Title: SCO5395 ABC transporter ATP-binding subunit in Streptomyces coelicolor

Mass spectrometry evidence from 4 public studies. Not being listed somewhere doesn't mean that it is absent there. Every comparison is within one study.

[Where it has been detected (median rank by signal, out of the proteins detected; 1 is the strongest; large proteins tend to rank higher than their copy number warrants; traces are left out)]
- cultured cells	no. 1100 of 2100 (3 studies, 630 to 1200)

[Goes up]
- 65 h vs 33 h after inoculation (after vs before phosphate depletion) — mycelium of Streptomyces coelicolor M1152 from batch fermentations — 2.4x (n=3)

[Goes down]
- strain 2H1I vs wild type — Streptomyces coelicolor colonies grown on SFM agar — 2.8x (n=3)
- strain 9H1A vs wild type — Streptomyces coelicolor colonies grown on SFM agar — 2.8x (n=3)